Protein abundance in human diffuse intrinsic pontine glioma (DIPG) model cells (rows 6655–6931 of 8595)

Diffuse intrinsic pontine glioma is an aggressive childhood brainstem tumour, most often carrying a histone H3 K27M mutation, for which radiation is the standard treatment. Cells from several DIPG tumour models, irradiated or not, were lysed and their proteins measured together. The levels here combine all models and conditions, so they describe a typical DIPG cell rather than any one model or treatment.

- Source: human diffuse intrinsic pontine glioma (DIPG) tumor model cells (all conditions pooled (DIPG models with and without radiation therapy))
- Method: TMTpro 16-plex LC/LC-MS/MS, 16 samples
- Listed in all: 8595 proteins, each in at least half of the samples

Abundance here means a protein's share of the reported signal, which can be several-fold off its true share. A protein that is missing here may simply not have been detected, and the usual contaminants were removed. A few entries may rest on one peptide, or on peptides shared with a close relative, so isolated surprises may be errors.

gene_name	amount (ppm)
UBTD1	7.9
CTH	7.9
LCMT2	7.9
ICE1	7.9
EIF1AD	7.9
PRDM2	7.9
DGUOK	7.9
TTC17	7.9
GSE1	7.9
AATF	7.9
LBH	7.9
LTV1	7.9
ACSBG1	7.9
MED7	7.9
ZNF627	7.9
COL9A1	7.9
OGFOD2	7.8
B3KSI8	7.8
SP140	7.8
B4DWE2	7.8
CRYBG1	7.8
FAM221A	7.8
PCGF1	7.8
PINX1	7.8
LMTK2	7.8
ID3	7.8
ANXA1_75773451_92aa	7.8
RC3H1	7.8
Q2PNX9	7.8
BTN2A1	7.8
CYLD	7.8
DNTTIP1	7.8
IL17RA	7.8
Q8TCI4	7.8
KAT6A	7.8
CDT1	7.8
TMEM41A	7.8
DDHD1	7.8
PKD2	7.8
MITF	7.7
BMP8A	7.7
DYM	7.7
UBP1	7.7
ALDH1L1	7.7
CLASRP	7.7
PROM1	7.7
FLYWCH1	7.7
FHOD1	7.7
FBXO5	7.7
LOC136321	7.7
USP40	7.7
DCC1	7.7
PARD6G	7.7
RAD17	7.7
ABCD1	7.7
PLCB4	7.7
LAGE3	7.7
POLR2M	7.7
UBALD2	7.7
ABCD4	7.7
BAZ2B	7.7
KLHL26	7.7
IFFO1	7.7
HOOK2	7.7
FBXO11	7.7
SPATA13	7.7
STARD13	7.7
MTRES1	7.7
KANSL3	7.7
ENPP4	7.7
PTEN	7.6
GGA3	7.6
CENPU	7.6
TGS1	7.6
NAV3	7.6
MRM2	7.6
MAFF	7.6
WDR54	7.6
ARID5B	7.6
DHX34	7.6
PRORP	7.6
JAGN1	7.6
AGTPBP1	7.6
PTPRK	7.6
COL14A1	7.6
CXXC5	7.6
ABCA3	7.6
DTX3	7.6
ORC4	7.6
FOXRED2	7.6
ARL6	7.6
GTF2H1	7.6
DIAPH3	7.6
TSPAN4	7.6
NEK3	7.6
GLCCI1	7.6
USP29	7.5
MON1A	7.5
OAS2	7.5
SENP2	7.5
SLC4A10	7.5
ZFPM2	7.5
PCDH10	7.5
ANKRD11	7.5
TYRO3	7.5
WARS2	7.5
ITGA4	7.5
GALNT4	7.5
KIAA1217	7.5
WDR35	7.5
FLVCR1	7.5
CASP1	7.5
CA13	7.5
BLOC1S4	7.5
TNIP1	7.5
YY1AP1	7.5
MAP6	7.5
RBMS2	7.5
RANBP10	7.5
SLC9A6	7.5
PTPN21	7.5
MED29	7.5
NDUFA3	7.5
ATG101	7.5
CCND1	7.4
TCF7L2	7.4
ENTR1	7.4
SLC23A2	7.4
WDR20	7.4
CD55	7.4
BOD1	7.4
SHC3	7.4
RC3H2	7.4
MEAK7	7.4
MAST2	7.4
GABRB3	7.4
ATXN1	7.4
CAMKMT	7.4
ANO10	7.4
GNG4	7.4
DPY19L2	7.4
CANT1	7.4
WDR91	7.4
E9PMD0	7.4
hCG_1987383	7.4
ALKBH4	7.4
HAUS2	7.3
B7Z8U3	7.3
HAUS8	7.3
USP25	7.3
CEP78	7.3
MAST1	7.3
GPN3	7.3
TXNL4A	7.3
KRT19	7.3
MTHFR	7.3
WWC3	7.3
POLR3G	7.2
TERF1	7.2
RESDA1	7.2
ZNF316	7.2
POLI	7.2
CTU2	7.2
JMY	7.2
B4DXN7	7.2
ZNHIT2	7.2
TMCO3	7.2
LAMP5	7.2
ZNF219	7.2
ZNF131	7.2
AZI2	7.2
PCLO	7.2
KANSL1	7.2
DNAJC14	7.2
IBTK	7.2
PEDS1	7.2
SOBP	7.2
JADE3	7.2
CCNT2	7.2
DTNBP1	7.2
SLC30A5	7.2
MGAT5	7.2
ZNF800	7.1
GHITM	7.1
SIRT5	7.1
TAF2	7.1
VANGL1	7.1
UBAC2	7.1
TGFBR1	7.1
KCTD10	7.1
NAA30	7.1
CRIPT	7.1
STK32A	7.1
PHLDB2	7.1
APTX	7.1
AKAP6	7.1
DEF6	7.1
SH2D3C	7.1
KIFC3	7.1
SPARCL1	7.1
HECA	7.1
ZFX	7.1
FAM8A1	7.1
VPS13D	7.1
OSBPL11	7.1
DFFB	7.1
INPP4B	7.1
LRRC14	7.1
ANXA3	7
HOMER2	7
ABHD13	7
CCNDBP1	7
DOK1	7
WRAP53	7
TRADD	7
SNIP1	7
TTF1	7
BSN	7
HECW2	7
BRIP1	7
CPNE4	7
UBE2F	7
TAPT1	7
MTHFS	7
NCOA3	7
PLD1	7
PAPOLG	7
HMGCR	7
ZNFX1	7
GLCE	7
OLIG1	6.9
CEP250	6.9
PPL	6.9
NR2C2	6.9
COL12A1	6.9
CLGN	6.9
CDC7	6.9
FMN2	6.9
CIAO2A	6.9
SLC39A6	6.9
PBX2	6.9
RIOK1	6.9
GPC2	6.9
RAPGEF1	6.9
CCP110	6.9
OASL	6.9
C8orf82	6.9
UCK1	6.9
ATXN3	6.9
uc003oum.1	6.9
LSM3	6.9
DCAF5	6.9
CMIP	6.9
PLEKHA1	6.8
CPTP	6.8
ZBTB44	6.8
IDS	6.8
ALMS1	6.8
SPATA20	6.8
GPR158	6.8
NACA4P	6.8
PGAP1	6.8
UBN2	6.8
VEZT	6.8
SNAPC4	6.8
MLX	6.8
CERS4	6.8
SNX19	6.8
SSX2IP	6.8
MND1	6.8
CNOT4	6.8
OLIG2	6.8
CACUL1	6.8
SPRYD3	6.8
PACS2	6.8
PCSK1N	6.7
MYH7B	6.7